Slc4a10 – Sodium-driven chloride bicarbonate exchanger, Mus musculus [Q5DTL9]

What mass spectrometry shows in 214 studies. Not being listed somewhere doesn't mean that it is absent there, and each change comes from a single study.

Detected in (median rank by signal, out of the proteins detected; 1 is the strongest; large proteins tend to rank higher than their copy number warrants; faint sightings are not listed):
brain endothelial cells; rank 260 of 4900 (4 studies, 77 to 580)
medial prefrontal cortex; rank 200 of 2400 (1 study)
thalamus; rank 400 of 8800 (1 study)
mixed forebrain culture; rank 320 of 3300 (1 study)
prefrontal cortex; rank 640 of 5600 (4 studies, 360 to 930)
corpus callosum; rank 760 of 5100 (2 studies, 480 to 1000)
cerebral cortex; rank 730 of 4500 (15 studies, middle half 480 to 910)
forebrain; rank 770 of 4700 (2 studies, 620 to 930)
brain; rank 930 of 5000 (43 studies, middle half 570 to 1400)
hippocampus; rank 900 of 4200 (41 studies, middle half 720 to 1300)
dentate gyrus; rank 870 of 3800 (2 studies, 510 to 1200)
retina; rank 870 of 3800 (14 studies, middle half 840 to 1300)
cortex; rank 840 of 3400 (4 studies, 650 to 1400)
frontal cortex; rank 950 of 4200 (3 studies, 870 to 970)
cultured hippocampal neurons; rank 980 of 4400 (1 study)
dentate gyrus granule cell layer; rank 960 of 3700 (1 study)
neural retina; rank 1300 of 6200 (2 studies, 850 to 1700)
cerebellum; rank 980 of 3600 (11 studies, middle half 770 to 1400)
hypothalamus; rank 1400 of 6000 (7 studies, 820 to 2000)
motor cortex; rank 830 of 2100 (1 study)
striatum; rank 1400 of 5100 (9 studies, middle half 1200 to 1500)
hippocampal CA pyramidal cell layer; rank 1200 of 3800 (1 study)
olfactory bulb; rank 1200 of 3600 (3 studies, 1200 to 1600)
brainstem; rank 1500 of 5000 (2 studies, 1200 to 1800)
Purkinje cells; rank 1200 of 2600 (1 study)
hippocampal neurons; rank 2000 of 7300 (2 studies, 1100 to 3000)
circle of Willis; rank 1500 of 4000 (1 study)
ventral tegmental area; rank 1400 of 3200 (1 study)
hippocampal slice culture; rank 1100 of 1700 (1 study)
cortical neurons; rank 2200 of 6600 (2 studies, 1400 to 3000)
primary neurons; rank 2700 of 9200 (1 study)
spinal cord; rank 2100 of 5300 (2 studies, 2100 to 2200)
nucleus accumbens; rank 1300 of 1900 (3 studies, 640 to 2500)
forebrain excitatory neurons; rank 2200 of 4700 (1 study)
microglia; rank 2600 of 6000 (5 studies, 370 to 4900)
cortico-hippocampal neurons; rank 2100 of 3800 (1 study)
forearm bone; rank 3100 of 6400 (1 study)
embryonic fibroblasts; rank 3700 of 8300 (2 studies, 1300 to 6100)
intestinal epithelial cells; rank 3600 of 7300 (1 study)
midbrain; rank 3200 of 5100 (1 study)
calvarial osteoblasts; rank 3200 of 4800 (1 study)
colon (Mus musculus with Citrobacter rodentium); rank 3200 of 4700 (1 study)
kidney glomerulus; rank 4500 of 8800 (1 study)
MIN6 cells; rank 4600 of 8300 (1 study)
colon; rank 5100 of 7500 (1 study)

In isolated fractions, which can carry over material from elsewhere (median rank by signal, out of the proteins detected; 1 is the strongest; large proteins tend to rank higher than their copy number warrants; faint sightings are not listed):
forebrain, integral membranes; rank 83 of 1900 (1 study)
brain, membranes; rank 200 of 3900 (3 studies, 180 to 500)
cerebellum, synaptic membranes; rank 300 of 3000 (1 study)
cerebral cortex, synaptoneurosomes; rank 420 of 5500 (2 studies, 320 to 520)
cerebral cortex, synaptosomes; rank 480 of 6400 (2 studies, 410 to 550)
prefrontal cortex, synaptic membranes; rank 340 of 3100 (1 study)
hippocampus, autophagic vesicles; rank 270 of 1800 (1 study)
hippocampus, synaptic membranes; rank 360 of 2900 (1 study)
brain, synaptoneurosomes; rank 480 of 4300 (1 study)
retina, membranes; rank 490 of 4200 (1 study)
brain, synaptic vesicles; rank 460 of 3100 (1 study)
brain, extracellular vesicles; rank 380 of 1700 (4 studies, 140 to 520)
hippocampus, synaptosomes; rank 720 of 4900 (4 studies, 590 to 790)
frontal cortex, synaptosomes; rank 580 of 2800 (1 study)
hippocampus, FACS-sorted mossy fiber synaptosomes; rank 560 of 2400 (1 study)
synaptosomes; rank 620 of 3000 (1 study)
striatum, synaptosomes; rank 1000 of 7800 (1 study)
cerebral cortex, cytosol; rank 1100 of 8200 (1 study)
brain, mitochondria; rank 670 of 2500 (2 studies, 460 to 880)
striatum, synaptic membranes; rank 700 of 2700 (2 studies, 640 to 760)
inferior colliculus, synaptosome-enriched P2 fraction; rank 1100 of 4700 (1 study)
hippocampus, cytosol; rank 1500 of 7800 (1 study)

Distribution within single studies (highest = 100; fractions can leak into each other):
brain 100, liver 22, kidney 20
dorsal spinal cord 100, dorsal root ganglion 21
frontal cortex 100, cerebellum 84, hippocampus 75, septum 70, down to striatum 39

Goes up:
4 weeks vs 1 week of age [brain of C57BL/6J mice]: 3.3× (n=9)
CD3/CD28 activation for 48 h vs non-stimulated, empty vector [primary CD4+ T cells from mice transduced with an empty vector]: 4.3× (n=4)

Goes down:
amyloid plaques of APPPS1-21 mice vs regions of non-transgenic littermates [laser-microdissected brain tissue regions of mice]: 1.8× (n=6)
aged vs postnatal day 25 [brain of mice]: 1.6× (n=3)
insulin glargine vs vehicle, in Atm knockout [cerebellum of adult mice]: 1.6× (n=3)
beta-cell Vps41 knockout vs floxed control [pancreatic islets of female mice]: 1.5× (n=3)
Mfn2 knockout vs control, at 8 weeks [YFP-high sorted Purkinje neurons of mice]: 2.8× (n=3)

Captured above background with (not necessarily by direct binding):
astrocyte TurboID endfoot pull-down vs tdTomato control pull-down, both PBS-injected [streptavidin pull-downs of biotinylated proteins from isolated cortical blood vessels of adult mice with astrocyte-specific AAV expression]: 3.3× (n=3)
astrocyte TurboID endfoot pull-down vs tdTomato control pull-down, both LPS-injected [streptavidin pull-downs of biotinylated proteins from isolated cortical blood vessels of adult mice with astrocyte-specific AAV expression]: 3.1× (n=3)
Camk2a-TurboID neuron pull-down vs no-TurboID control pull-down [streptavidin pull-downs from cortex of adult mice]: 5.7× (n=3)

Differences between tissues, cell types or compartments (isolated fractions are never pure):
dorsal spinal cord vs dorsal root ganglia [Mus musculus]: 4.9× higher (n=6)
hippocampus vs cerebral cortex [Mus musculus]: 1.8× lower (n=16)
kidney vs brain [Mus musculus]: 5× lower (n=2)
liver vs brain [Mus musculus]: 4.6× lower (n=2)

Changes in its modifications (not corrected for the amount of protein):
S238 phosphorylation (Q5DTL9): insulin stimulation vs no insulin, both untreated [3T3-L1 adipocytes differentiated in culture from fibroblasts]: 2.5× lower (n=4)
S238 phosphorylation (Q5DTL9): insulin (100 nM, 10 min) vs no insulin, in control cells [mouse 3T3-L1 adipocytes differentiated in culture]: 2.4× lower (n=6)
S238 phosphorylation (Q5DTL9): insulin (100 nM, 10 min) vs no insulin, in MPQ-treated cells [mouse 3T3-L1 adipocytes differentiated in culture]: 2.5× lower (n=4)
S238 phosphorylation (Q5DTL9): insulin (100 nM, 10 min) vs no insulin, in antimycin A-treated cells [mouse 3T3-L1 adipocytes differentiated in culture]: 1.6× lower (n=4)
S238 phosphorylation (Q5DTL9): dexamethasone vs untreated, both insulin-stimulated [mouse 3T3-L1 adipocytes differentiated in culture]: 2.2× higher (n=4)
S238 phosphorylation (Q5DTL9): antimycin A vs untreated, both insulin-stimulated [mouse 3T3-L1 adipocytes differentiated in culture]: 2.1× higher (n=4)
S238 phosphorylation (Q5DTL9): HBSS starvation (1 h) vs fed DMEM, in ULK1-re-expressing cells [ULK1/ULK2 double knockout mouse embryonic fibroblasts]: 1.8× lower (n=5)
S238 phosphorylation (Q5DTL9): 450 mOsm/l medium vs 350 mOsm/l control, both at 37 °C [quiescent primary lung fibroblasts from mice, grown to confluence in culture]: 2.1× higher (n=2)
S247 phosphorylation (Q5DTL9): pilocarpine-induced status epilepticus vs mock treatment, both 4 h after, diazepam given to both [hippocampus of adult male C57BL/6N mice]: 1.3× lower (n=4)
S251 phosphorylation (Q5DTL9): pilocarpine-induced status epilepticus vs mock treatment, both 24 h after, diazepam given to both [hippocampus of adult male C57BL/6N mice]: 1.4× lower (n=4)
S276 phosphorylation (Q5DTL9): TrkC D240A;D242A knock-in vs wild type [cortex of 4-6 week-old mice]: 1.4× higher (n=4)
S276 phosphorylation (Q5DTL9): high KCl (56 mM, 5 min) vs low KCl (5.6 mM, 5 min) [cultured hippocampal neurons from mouse embryos (DIV21)]: 2.2× lower (n=4)
S276 phosphorylation (Q5DTL9): TrkC D240A;D242A knock-in vs wild type [hippocampus of 4-week-old mice]: 1.4× higher (n=4)
S276+S280 phosphorylation (Q5DTL9): TrkC D240A;D242A knock-in vs wild type [cortex of 4-6 week-old mice]: 1.4× higher (n=4)
S280 phosphorylation (Q5DTL9): wild-type ULK1 vs kinase-dead ULK1 [mouse embryonic fibroblast lysate immobilized on beads, on-bead in vitro kinase assay]: 10× lower (n=3)
S280 phosphorylation (Q5DTL9): 1 h of epiblast-like cell induction vs untreated [mouse embryonic stem cells (E14TG2a) differentiated towards epiblast-like cells]: 2.8× lower (n=4)
S89 phosphorylation (Q5DTL9): 32 °C vs 37 °C, both in 350 mOsm/l medium [quiescent primary lung fibroblasts from mice, grown to confluence in culture]: 3× higher (n=2)